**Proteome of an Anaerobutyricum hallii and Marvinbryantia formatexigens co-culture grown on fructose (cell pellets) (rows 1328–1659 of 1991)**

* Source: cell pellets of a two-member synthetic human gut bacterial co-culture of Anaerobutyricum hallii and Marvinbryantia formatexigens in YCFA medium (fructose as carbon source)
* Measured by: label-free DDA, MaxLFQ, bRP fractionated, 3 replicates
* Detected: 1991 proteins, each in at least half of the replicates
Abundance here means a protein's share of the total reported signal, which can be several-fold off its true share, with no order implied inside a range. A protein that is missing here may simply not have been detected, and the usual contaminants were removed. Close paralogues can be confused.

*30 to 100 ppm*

| gene or accession | name | matched species |
| --- | --- | --- |
| CS1D02G067100.1 |  |  |
| CS2B02G279600.1 |  |  |
| CS3D02G053400.1 |  |  |
| CS3D02G167800.1 |  |  |
| CS4A02G418200.1 |  |  |
| CS5D02G004000.1.cds1 |  |  |
| CS5D02G239800.1 |  |  |
| CS5D02G492400.1 |  |  |
| CS6D02G066700.1.cds1 |  |  |
| CS7D02G031700.1.cds1 |  |  |
| EET58149.1 | recombination factor protein RarA | Marvinbryantia formatexigens |
| EET58262.1 | NAD+ synthase | Marvinbryantia formatexigens |
| EET58269.1 | hypothetical protein BRYFOR_09790 | Marvinbryantia formatexigens |
| EET58298.1 | aspartyl/glutamyl-tRNA(Asn/Gln) amidotransferase, B subunit | Marvinbryantia formatexigens |
| EET58300.1 | anaerobic ribonucleoside-triphosphate reductase | Marvinbryantia formatexigens |
| EET58455.1 | imidazoleglycerol-phosphate dehydratase | Marvinbryantia formatexigens |
| EET58475.1 | serine-type D-Ala-D-Ala carboxypeptidase | Marvinbryantia formatexigens |
| EET58500.1 | transcription antitermination factor NusB | Marvinbryantia formatexigens |
| EET58523.1 | phosphoribulokinase/uridine kinase family protein | Marvinbryantia formatexigens |
| EET58560.1 | Ppx/GppA phosphatase family protein | Marvinbryantia formatexigens |
| EET58573.1 | bifunctional protein FolC | Marvinbryantia formatexigens |
| EET58575.1 | tetratricopeptide repeat protein | Marvinbryantia formatexigens |
| EET58600.1 | hypothetical protein BRYFOR_09436 | Marvinbryantia formatexigens |
| EET58602.1 | glycosyl hydrolase family 2, sugar binding domain protein | Marvinbryantia formatexigens |
| EET58603.1 | glycosyl hydrolase family 2, sugar binding domain protein | Marvinbryantia formatexigens |
| EET58611.1 | beta-lactamase | Marvinbryantia formatexigens |
| EET58621.1 | putative DNA gyrase, B subunit | Marvinbryantia formatexigens |
| EET58625.1 | hypothetical protein BRYFOR_09461 | Marvinbryantia formatexigens |
| EET58661.1 | cobalt ABC transporter, ATP-binding protein | Marvinbryantia formatexigens |
| EET58663.1 | cobalt transport protein | Marvinbryantia formatexigens |
| EET58726.1 | hypothetical protein BRYFOR_09325 | Marvinbryantia formatexigens |
| EET58804.1 | di-trans,poly-cis-decaprenylcistransferase | Marvinbryantia formatexigens |
| EET58824.1 | hypothetical protein BRYFOR_09284 | Marvinbryantia formatexigens |
| EET58893.1 | tRNA uridine 5-carboxymethylaminomethyl modification enzyme GidA | Marvinbryantia formatexigens |
| EET58936.1 | hypothetical protein BRYFOR_09042 | Marvinbryantia formatexigens |
| EET58945.1 | hypothetical protein BRYFOR_09051 | Marvinbryantia formatexigens |
| EET58946.1 | hypothetical protein BRYFOR_09052 | Marvinbryantia formatexigens |
| EET58971.1 | hypothetical protein BRYFOR_09077 | Marvinbryantia formatexigens |
| EET59006.1 | putative hydrolase | Marvinbryantia formatexigens |
| EET59009.1 | UvrD/REP helicase, partial | Marvinbryantia formatexigens |
| EET59121.1 | ABC transporter, solute-binding protein | Marvinbryantia formatexigens |
| EET59139.1 | hydrolase, TatD family | Marvinbryantia formatexigens |
| EET59143.1 | glycosyl hydrolase family 3 N-terminal domain protein | Marvinbryantia formatexigens |
| EET59156.1 | putative serine O-acetyltransferase | Marvinbryantia formatexigens |
| EET59184.1 | 4-(cytidine 5'-diphospho)-2-C-methyl-D-erythritol kinase | Marvinbryantia formatexigens |
| EET59194.1 | apurinic endonuclease (APN1) | Marvinbryantia formatexigens |
| EET59196.1 | hypothetical protein BRYFOR_08910 | Marvinbryantia formatexigens |
| EET59235.1 | CobW/P47K family protein | Marvinbryantia formatexigens |
| EET59240.1 | hypothetical protein BRYFOR_08762 | Marvinbryantia formatexigens |
| EET59285.1 | transcriptional regulator, GntR family | Marvinbryantia formatexigens |
| EET59308.1 | ribonuclease R | Marvinbryantia formatexigens |
| EET59316.1 | hypothetical protein BRYFOR_08630 | Marvinbryantia formatexigens |
| EET59319.1 | radical SAM domain protein | Marvinbryantia formatexigens |
| EET59374.1 | S-adenosylmethionine:tRNA ribosyltransferase-isomerase | Marvinbryantia formatexigens |
| EET59410.1 | peptidase C26 | Marvinbryantia formatexigens |
| EET59499.1 | hydrolase, P-loop family | Marvinbryantia formatexigens |
| EET59532.1 | anaerobic ribonucleoside-triphosphate reductase | Marvinbryantia formatexigens |
| EET59536.1 | FeoA domain protein | Marvinbryantia formatexigens |
| EET59557.1 | hypothetical protein BRYFOR_08413 | Marvinbryantia formatexigens |
| EET59597.1 | Sua5/YciO/YrdC/YwlC family protein | Marvinbryantia formatexigens |
| EET59629.1 | hypothetical protein BRYFOR_08487 | Marvinbryantia formatexigens |
| EET59691.1 | undecaprenyldiphospho-muramoylpentapeptide beta-N-acetylglucosaminyltransferase | Marvinbryantia formatexigens |
| EET59696.1 | metallo-beta-lactamase domain protein | Marvinbryantia formatexigens |
| EET59717.1 | ABC transporter, ATP-binding protein | Marvinbryantia formatexigens |
| EET59723.1 | transcriptional regulator, LacI family | Marvinbryantia formatexigens |
| EET59728.1 | 5'-nucleotidase, C-terminal domain protein | Marvinbryantia formatexigens |
| EET59831.1 | divergent AAA domain protein | Marvinbryantia formatexigens |
| EET59848.1 | diaminopimelate epimerase | Marvinbryantia formatexigens |
| EET59852.1 | hypothetical protein BRYFOR_08226 | Marvinbryantia formatexigens |
| EET59940.1 | phosphorylase family | Marvinbryantia formatexigens |
| EET59990.1 | condensation domain protein | Marvinbryantia formatexigens |
| EET60013.1 | hypothetical protein BRYFOR_07864 | Marvinbryantia formatexigens |
| EET60032.1 | hypothetical protein BRYFOR_07883 | Marvinbryantia formatexigens |
| EET60045.1 | ribosomal RNA small subunit methyltransferase B | Marvinbryantia formatexigens |
| EET60076.1 | transglycosylase | Marvinbryantia formatexigens |
| EET60078.1 | YigZ family protein | Marvinbryantia formatexigens |
| EET60088.1 | hypothetical protein BRYFOR_07939 | Marvinbryantia formatexigens |
| EET60091.1 | phospholipase, patatin family | Marvinbryantia formatexigens |
| EET60138.1 | bacterial membrane protein YfhO | Marvinbryantia formatexigens |
| EET60139.1 | UDP-N-acetylmuramate dehydrogenase | Marvinbryantia formatexigens |
| EET60188.1 | CHAP domain protein | Marvinbryantia formatexigens |
| EET60190.1 | heat-inducible transcription repressor HrcA | Marvinbryantia formatexigens |
| EET60197.1 | thiamine biosynthesis/tRNA modification protein ThiI | Marvinbryantia formatexigens |
| EET60199.1 | hypothetical protein BRYFOR_07759 | Marvinbryantia formatexigens |
| EET60208.1 | peptidase, U32 family | Marvinbryantia formatexigens |
| EET60223.1 | putative dGTPase | Marvinbryantia formatexigens |
| EET60226.1 | phosphopantothenoylcysteine decarboxylase/phosphopantothenate--cysteine ligase | Marvinbryantia formatexigens |
| EET60243.1 | 3-phosphoshikimate 1-carboxyvinyltransferase | Marvinbryantia formatexigens |
| EET60253.1 | hypothetical protein BRYFOR_07813 | Marvinbryantia formatexigens |
| EET60284.1 | hypothetical protein BRYFOR_07844 | Marvinbryantia formatexigens |
| EET60304.1 | 23S rRNA (uracil-5-)-methyltransferase RumA | Marvinbryantia formatexigens |
| EET60307.1 | DNA-binding helix-turn-helix protein | Marvinbryantia formatexigens |
| EET60387.1 | RecF/RecN/SMC N-terminal domain protein | Marvinbryantia formatexigens |
| EET60389.1 | hypothetical protein BRYFOR_07585 | Marvinbryantia formatexigens |
| EET60438.1 | hypothetical protein BRYFOR_07634 | Marvinbryantia formatexigens |
| EET60490.1 | glycosyltransferase, group 2 family protein | Marvinbryantia formatexigens |
| EET60548.1 | hypothetical protein BRYFOR_07365 | Marvinbryantia formatexigens |
| EET60559.1 | hypothetical protein BRYFOR_07377 | Marvinbryantia formatexigens |
| EET60575.1 | hypothetical protein BRYFOR_07393 | Marvinbryantia formatexigens |
| EET60592.1 | hypothetical protein BRYFOR_07410 | Marvinbryantia formatexigens |
| EET60601.1 | excinuclease ABC, B subunit | Marvinbryantia formatexigens |
| EET60613.1 | ribonucleoside-diphosphate reductase, adenosylcobalamin-dependent | Marvinbryantia formatexigens |
| EET60631.1 | non-canonical purine NTP pyrophosphatase, RdgB/HAM1 family | Marvinbryantia formatexigens |
| EET60703.1 | Respiratory-chain NADH dehydrogenase 51 Kd subunit | Marvinbryantia formatexigens |
| EET60704.1 | ethanolamine utilization protein EutN/carboxysome structural protein Ccml | Marvinbryantia formatexigens |
| EET60716.1 | ethanolamine utilization protein EutA | Marvinbryantia formatexigens |
| EET60732.1 | alpha-galactosidase | Marvinbryantia formatexigens |
| EET60782.1 | response regulator receiver domain protein | Marvinbryantia formatexigens |
| EET60789.1 | branched-chain amino acid ABC transporter, permease protein | Marvinbryantia formatexigens |
| EET60809.1 | hypothetical protein BRYFOR_07272 | Marvinbryantia formatexigens |
| EET60811.1 | response regulator receiver domain protein | Marvinbryantia formatexigens |
| EET60813.1 | PDZ/DHR/GLGF domain protein | Marvinbryantia formatexigens |
| EET60965.1 | PP-loop family protein | Marvinbryantia formatexigens |
| EET60981.1 | homoserine O-succinyltransferase | Marvinbryantia formatexigens |
| EET61016.1 | hypothetical protein BRYFOR_07083 | Marvinbryantia formatexigens |
| EET61022.1 | putative glycogen debranching enzyme GlgX | Marvinbryantia formatexigens |
| EET61032.1 | nicotinate-nucleotide--dimethylbenzimidazole phosphoribosyltransferase | Marvinbryantia formatexigens |
| EET61035.1 | hypothetical protein BRYFOR_07103 | Marvinbryantia formatexigens |
| EET61089.1 | glycosyl hydrolase family 3 N-terminal domain protein | Marvinbryantia formatexigens |
| EET61101.1 | aminoacyl-tRNA hydrolase | Marvinbryantia formatexigens |
| EET61113.1 | Acyl-ACP thioesterase | Marvinbryantia formatexigens |
| EET61118.1 | DNA polymerase III, alpha subunit | Marvinbryantia formatexigens |
| EET61124.1 | hypothetical protein BRYFOR_06769 | Marvinbryantia formatexigens |
| EET61166.1 | hypothetical protein BRYFOR_06811 | Marvinbryantia formatexigens |
| EET61198.1 | branched-chain amino acid ABC transporter, permease protein | Marvinbryantia formatexigens |
| EET61200.1 | ABC transporter, solute-binding protein | Marvinbryantia formatexigens |
| EET61223.1 | ABC transporter, permease protein | Marvinbryantia formatexigens |
| EET61225.1 | glycosyl hydrolase family 2, sugar binding domain protein | Marvinbryantia formatexigens |
| EET61237.1 | ABC transporter, permease protein | Marvinbryantia formatexigens |
| EET61242.1 | hypothetical protein BRYFOR_06887 | Marvinbryantia formatexigens |
| EET61267.1 | LytTr DNA-binding domain protein | Marvinbryantia formatexigens |
| EET61280.1 | oxidoreductase, aldo/keto reductase family protein | Marvinbryantia formatexigens |
| EET61456.1 | kinase, PfkB family | Marvinbryantia formatexigens |
| EET61459.1 | tRNA pseudouridine synthase A | Marvinbryantia formatexigens |
| EET61486.1 | toxin-antitoxin system, antitoxin component, HicB family | Marvinbryantia formatexigens |
| EET61533.1 | hypothetical protein BRYFOR_06708 | Marvinbryantia formatexigens |
| EET61538.1 | hydrolase, HD family | Marvinbryantia formatexigens |
| EET61541.1 | cadmium-exporting ATPase | Marvinbryantia formatexigens |
| EET61542.1 | transcriptional regulator, ArsR family | Marvinbryantia formatexigens |
| EET61577.1 | septum site-determining protein MinD | Marvinbryantia formatexigens |
| EET61578.1 | septum site-determining protein MinC | Marvinbryantia formatexigens |
| EET61589.1 | DNA mismatch repair protein MutS | Marvinbryantia formatexigens |
| EET61598.1 | KH domain protein | Marvinbryantia formatexigens |
| EET61603.1 | haloacid dehalogenase-like hydrolase | Marvinbryantia formatexigens |
| EET61616.1 | CBS domain protein | Marvinbryantia formatexigens |
| EET61618.1 | alanine racemase | Marvinbryantia formatexigens |
| EET61646.1 | ketose-bisphosphate aldolase | Marvinbryantia formatexigens |
| EET61668.1 | formate--tetrahydrofolate ligase | Marvinbryantia formatexigens |
| EET61673.1 | corrinoid/iron-sulfur protein small subunit | Marvinbryantia formatexigens |
| EET61681.1 | ABC transporter, ATP-binding protein | Marvinbryantia formatexigens |
| EET61687.1 | putative FeS-containing Cyanobacterial-specific oxidoreductase | Marvinbryantia formatexigens |
| EET61692.1 | ribonuclease HII | Marvinbryantia formatexigens |
| EET61693.1 | ribosome biogenesis GTP-binding protein YlqF | Marvinbryantia formatexigens |
| EET61698.1 | 16S rRNA processing protein RimM | Marvinbryantia formatexigens |
| EET61701.1 | signal recognition particle protein | Marvinbryantia formatexigens |
| EET61706.1 | RecF/RecN/SMC N-terminal domain protein | Marvinbryantia formatexigens |
| EET61749.1 | DNA-directed DNA polymerase | Marvinbryantia formatexigens |
| EET61757.1 | chorismate synthase | Marvinbryantia formatexigens |
| EET61769.1 | ribosomal protein S12 methylthiotransferase RimO | Marvinbryantia formatexigens |
| EET61780.1 | shikimate dehydrogenase | Marvinbryantia formatexigens |
| EET61795.1 | 3-dehydroquinate dehydratase, type I | Marvinbryantia formatexigens |
| EET61818.1 | transcriptional regulator NrdR | Marvinbryantia formatexigens |
| EET61866.1 | renal dipeptidase family protein | Marvinbryantia formatexigens |
| EET61883.1 | Tat pathway signal sequence domain protein | Marvinbryantia formatexigens |
| EET61938.1 | RelA/SpoT family protein | Marvinbryantia formatexigens |
| EET61940.1 | coproporphyrinogen dehydrogenase HemZ | Marvinbryantia formatexigens |
| EET61951.1 | hypothetical protein BRYFOR_06145 | Marvinbryantia formatexigens |
| EET61953.1 | addiction module antidote protein HigA | Marvinbryantia formatexigens |
| EET61967.1 | response regulator receiver domain protein | Marvinbryantia formatexigens |
| EET62016.1 | putative dihydroxy-acid dehydratase | Marvinbryantia formatexigens |
| EET62025.1 | putative guanylate kinase | Marvinbryantia formatexigens |
| EET62044.1 | hypothetical protein BRYFOR_05707 | Marvinbryantia formatexigens |
| EET62125.1 | ABC transporter, solute-binding protein | Marvinbryantia formatexigens |
| EET62132.1 | oligoendopeptidase F | Marvinbryantia formatexigens |
| EET62152.1 | alpha amylase, catalytic domain protein | Marvinbryantia formatexigens |
| EET62229.1 | acetyltransferase, GNAT family | Marvinbryantia formatexigens |
| EET62240.1 | ATPase family associated with various cellular activities (AAA) | Marvinbryantia formatexigens |
| EET62261.1 | glycosyl hydrolase, family 88 | Marvinbryantia formatexigens |
| EET62309.1 | hypothetical protein BRYFOR_05342 | Marvinbryantia formatexigens |
| EET62319.1 | 50S ribosomal protein L31 | Marvinbryantia formatexigens |
| EET62320.1 | hypothetical protein BRYFOR_05353 | Marvinbryantia formatexigens |
| EET62332.1 | hypothetical protein BRYFOR_05365 | Marvinbryantia formatexigens |
| EET62342.1 | putative adenosylcobyric acid synthase (glutamine-hydrolyzing) | Marvinbryantia formatexigens |
| EET62448.1 | hypothetical protein BRYFOR_05483 | Marvinbryantia formatexigens |
| EET62461.1 | hypothetical protein BRYFOR_05496 | Marvinbryantia formatexigens |
| EET62496.1 | glycosyltransferase, group 2 family protein | Marvinbryantia formatexigens |
| EET62519.1 | ATPase/histidine kinase/DNA gyrase B/HSP90 domain protein | Marvinbryantia formatexigens |
| EET62524.1 | uracil-DNA glycosylase | Marvinbryantia formatexigens |
| EET62573.1 | ferrous iron transport protein B | Marvinbryantia formatexigens |
| EET62574.1 | hypothetical protein BRYFOR_05609 | Marvinbryantia formatexigens |
| EET62610.1 | Cof-like hydrolase | Marvinbryantia formatexigens |
| EET62614.1 | tetratricopeptide repeat protein | Marvinbryantia formatexigens |
| EET62661.1 | Alpha-L-arabinofuranosidase domain protein | Marvinbryantia formatexigens |
| EET62667.1 | RNA polymerase factor sigma-70 | Marvinbryantia formatexigens |
| EET62722.1 | ATPase family associated with various cellular activities (AAA) | Marvinbryantia formatexigens |
| EET62727.1 | ABC transporter, solute-binding protein | Marvinbryantia formatexigens |
| EET62791.1 | ABC transporter, permease protein | Marvinbryantia formatexigens |
| EET62793.1 | sugar-binding domain protein | Marvinbryantia formatexigens |
| EET62822.1 | oligoendopeptidase F | Marvinbryantia formatexigens |
| EET62823.1 | tetratricopeptide repeat protein | Marvinbryantia formatexigens |
| EET62845.1 | GDSL-like protein | Marvinbryantia formatexigens |
| EET62876.1 | hypothetical protein BRYFOR_05227 | Marvinbryantia formatexigens |
| EET62906.1 | efflux transporter, RND family, MFP subunit | Marvinbryantia formatexigens |
| EET62950.1 | glycerate kinase | Marvinbryantia formatexigens |
| EET62957.1 | dihydroorotate dehydrogenase, electron transfer subunit | Marvinbryantia formatexigens |
| EET62958.1 | dihydroorotate dehydrogenase 1B | Marvinbryantia formatexigens |
| WP_005344165.1 | single-stranded DNA-binding protein |  |
| WP_005347024.1 | L(+)-tartrate dehydratase subunit alpha |  |
| WP_005930157.1 | pyruvate, phosphate dikinase | Faecalibacterium prausnitzii |
| WP_005932744.1 | enoyl-CoA hydratase | Faecalibacterium prausnitzii |
| WP_005932746.1 | 3-hydroxybutyryl-CoA dehydrogenase | Faecalibacterium prausnitzii |
| WP_005932752.1 | electron transfer flavoprotein subunit alpha/FixB family protein | Faecalibacterium prausnitzii |
| WP_006855164.1 | acyl-CoA dehydrogenase |  |
| WP_006855226.1 | glutamine synthetase | Roseburia intestinalis |
| WP_015520873.1 | 3-hydroxyacyl-CoA dehydrogenase |  |
| WP_015560964.1 | acetyl-CoA C-acetyltransferase |  |
| WP_021906201.1 | hypothetical protein |  |
| WP_021906208.1 | ferrous iron transport protein A | Anaerobutyricum hallii |
| WP_021906324.1 | aminotransferase class I/II-fold pyridoxal phosphate-dependent enzyme | Anaerobutyricum hallii |
| WP_021906382.1 | 2-C-methyl-D-erythritol 2,4-cyclodiphosphate synthase |  |
| WP_021906400.1 | molybdopterin-binding protein |  |
| WP_021906695.1 | tRNA guanosine(34) transglycosylase Tgt |  |
| WP_021906729.1 | response regulator transcription factor |  |
| WP_021906831.1 | YbaB/EbfC family nucleoid-associated protein |  |
| WP_021906927.1 | methionine ABC transporter ATP-binding protein |  |
| WP_021906968.1 | ABC transporter ATP-binding protein | Anaerobutyricum hallii |
| WP_021906982.1 | undecaprenyldiphospho-muramoylpentapeptide beta-N-acetylglucosaminyltransferase |  |
| WP_021907068.1 | ethanolamine utilization protein EutJ |  |
| WP_021907103.1 | dihydroorotase | Anaerobutyricum hallii |
| WP_021907127.1 | methylglyoxal synthase |  |
| WP_021907211.1 | dihydrofolate reductase |  |
| WP_021907230.1 | Holliday junction resolvase RuvX | Anaerobutyricum hallii |
| WP_021907352.1 | sporulation protein YtfJ |  |
| WP_021907376.1 | hypothetical protein |  |
| WP_021907416.1 | DeoR/GlpR transcriptional regulator |  |
| WP_021907574.1 | metal-dependent transcriptional regulator |  |
| WP_021907634.1 | DUF896 domain-containing protein |  |
| WP_021907658.1 | dTDP-4-amino-4,6-dideoxygalactose transaminase |  |
| WP_021907930.1 | type I DNA topoisomerase |  |
| WP_021908010.1 | Stp1/IreP family PP2C-type Ser/Thr phosphatase |  |
| WP_021908178.1 | (d)CMP kinase |  |
| WP_021908261.1 | acetyl-CoA carboxylase biotin carboxylase subunit |  |
| WP_035394747.1 | DNA-directed RNA polymerase subunit alpha | Faecalibacterium prausnitzii |
| WP_035394767.1 | nitrogen fixation protein NifU | Faecalibacterium prausnitzii |
| WP_055297959.1 | PH domain-containing protein | Anaerobutyricum hallii |
| WP_096238845.1 | fumarate hydratase | Anaerobutyricum hallii |
| WP_096238914.1 | diacylglycerol kinase family lipid kinase | Anaerobutyricum hallii |
| WP_096238936.1 | adenylyl-sulfate kinase | Anaerobutyricum hallii |
| WP_096238941.1 | pyrroline-5-carboxylate reductase | Anaerobutyricum hallii |
| WP_096238943.1 | exodeoxyribonuclease III |  |
| WP_096239023.1 | shikimate dehydrogenase | Anaerobutyricum hallii |
| WP_096239031.1 | glutamate synthase subunit beta | Anaerobutyricum hallii |
| WP_096239088.1 | ABC transporter substrate-binding protein | Anaerobutyricum hallii |
| WP_096239099.1 | histidinol-phosphate transaminase | Anaerobutyricum hallii |
| WP_096239100.1 | glycogen synthase GlgA | Anaerobutyricum hallii |
| WP_096239106.1 | TPM domain-containing protein | Anaerobutyricum hallii |
| WP_096239110.1 | DegV family protein | Anaerobutyricum hallii |
| WP_096239114.1 | glycosyltransferase |  |
| WP_096239176.1 | AAA family ATPase | Anaerobutyricum hallii |
| WP_096239184.1 | ABC transporter permease | Anaerobutyricum hallii |
| WP_096239204.1 | 4Fe-4S dicluster domain-containing protein |  |
| WP_096239212.1 | L(+)-tartrate dehydratase subunit beta | Anaerobutyricum hallii |
| WP_096239213.1 | AAA family ATPase | Anaerobutyricum hallii |
| WP_096239285.1 | 23S rRNA (adenine(2503)-C(2))-methyltransferase RlmN | Anaerobutyricum hallii |
| WP_096239286.1 | Stk1 family PASTA domain-containing Ser/Thr kinase | Anaerobutyricum hallii |
| WP_096239316.1 | nucleotidyltransferase |  |
| WP_096239356.1 | NAD(P)/FAD-dependent oxidoreductase | Anaerobutyricum hallii |
| WP_096239357.1 | NUDIX hydrolase | Anaerobutyricum hallii |
| WP_096239364.1 | ATP-dependent Clp protease ATP-binding subunit ClpX | Anaerobutyricum hallii |
| WP_096239365.1 | endopeptidase La | Anaerobutyricum hallii |
| WP_096239366.1 | transcription termination factor Rho |  |
| WP_096239389.1 | type I glutamate--ammonia ligase | Anaerobutyricum hallii |
| WP_096239409.1 | radical SAM protein |  |
| WP_096239412.1 | DNA helicase PcrA | Anaerobutyricum hallii |
| WP_096239420.1 | replication-associated recombination protein A |  |
| WP_096239436.1 | ABC-F type ribosomal protection protein | Anaerobutyricum hallii |
| WP_096239439.1 | aminotransferase class I/II-fold pyridoxal phosphate-dependent enzyme | Anaerobutyricum hallii |
| WP_096239449.1 | acetyl-CoA carboxylase carboxyltransferase subunit beta |  |
| WP_096239454.1 | NADH-quinone oxidoreductase subunit NuoF | Anaerobutyricum hallii |
| WP_096239480.1 | methionyl aminopeptidase |  |
| WP_096239488.1 | ribonuclease R | Anaerobutyricum hallii |
| WP_096239491.1 | 1-deoxy-D-xylulose-5-phosphate reductoisomerase | Anaerobutyricum hallii |
| WP_096239497.1 | Hsp33 family molecular chaperone HslO |  |
| WP_096239544.1 | trigger factor | Anaerobutyricum hallii |
| WP_096239570.1 | thioether cross-link-forming SCIFF peptide maturase | Anaerobutyricum hallii |
| WP_096239590.1 | glycogen synthase GlgA |  |
| WP_096239592.1 | ATP phosphoribosyltransferase regulatory subunit | Anaerobutyricum hallii |
| WP_096239609.1 | hypothetical protein | Anaerobutyricum hallii |
| WP_096239624.1 | flavodoxin family protein |  |
| WP_096239637.1 | DNA polymerase I | Anaerobutyricum hallii |
| WP_096239719.1 | imidazole glycerol phosphate synthase subunit HisH | Anaerobutyricum hallii |
| WP_096239869.1 | LCP family protein | Anaerobutyricum hallii |
| WP_096239870.1 | peptidase M16 | Anaerobutyricum hallii |
| WP_096239871.1 |  | Anaerobutyricum hallii |
| WP_096239918.1 | nickel pincer cofactor biosynthesis protein LarC | Anaerobutyricum hallii |
| WP_096240235.1 | DNA repair protein RadA |  |
| WP_096240316.1 |  | Anaerobutyricum hallii |
| WP_096240322.1 | TIGR03960 family B12-binding radical SAM protein | Anaerobutyricum hallii |
| WP_096240404.1 | 50S ribosomal protein L11 methyltransferase | Anaerobutyricum hallii |
| WP_096240501.1 | shikimate kinase | Anaerobutyricum hallii |
| WP_096240564.1 | U32 family peptidase | Anaerobutyricum hallii |
| WP_096240579.1 | tRNA 4-thiouridine(8) synthase ThiI | Anaerobutyricum hallii |
| WP_096240744.1 | 3-dehydroquinate synthase | Anaerobutyricum hallii |
| WP_096240745.1 | YggS family pyridoxal phosphate-dependent enzyme |  |
| WP_096240820.1 | hypothetical protein |  |
| WP_096240853.1 | UDP-glucose--hexose-1-phosphate uridylyltransferase | Anaerobutyricum hallii |
| WP_096240854.1 | galactokinase | Anaerobutyricum hallii |
| WP_096240967.1 | ATP-dependent metallopeptidase FtsH/Yme1/Tma family protein | Anaerobutyricum hallii |
| WP_096241002.1 |  | Anaerobutyricum hallii |
| WP_096241094.1 | hypothetical protein | Anaerobutyricum hallii |
| WP_096241102.1 | FAD-dependent oxidoreductase | Anaerobutyricum hallii |
| WP_096241116.1 | type I methionyl aminopeptidase |  |
| WP_096241172.1 | galactoside ABC transporter permease | Anaerobutyricum hallii |
| WP_096241187.1 | oligopeptide transporter, OPT family | Anaerobutyricum hallii |
| WP_096241260.1 | HD domain-containing protein |  |
| WP_096241265.1 | hypothetical protein | Anaerobutyricum hallii |
| WP_096241273.1 | VWA domain-containing protein |  |
| WP_096241323.1 | ATP-binding cassette domain-containing protein |  |
| WP_096241324.1 | ABC transporter substrate-binding protein |  |
| WP_096241330.1 | phenylacetate--CoA ligase family protein |  |
| WP_096241391.1 | ATP synthase F1 subunit epsilon | Anaerobutyricum hallii |
| WP_096241396.1 | hypothetical protein | Anaerobutyricum hallii |
| WP_096241406.1 | 4-alpha-glucanotransferase | Anaerobutyricum hallii |
| WP_096241506.1 | tRNA uridine-5-carboxymethylaminomethyl(34) synthesis enzyme MnmG |  |
| WP_096241545.1 | S1 RNA-binding domain-containing protein | Anaerobutyricum hallii |
| WP_096241635.1 | dihydroorotate dehydrogenase electron transfer subunit | Anaerobutyricum hallii |
| WP_096241653.1 | YigZ family protein | Anaerobutyricum hallii |
| WP_096241679.1 | TAXI family TRAP transporter solute-binding subunit | Anaerobutyricum hallii |
| WP_096241716.1 | F0F1 ATP synthase subunit B |  |
| WP_123864847.1 | hypothetical protein |  |
| WP_123864884.1 | ATP-dependent zinc metalloprotease FtsH | Anaerobutyricum hallii |
| WP_157908548.1 | hypothetical protein | Anaerobutyricum hallii |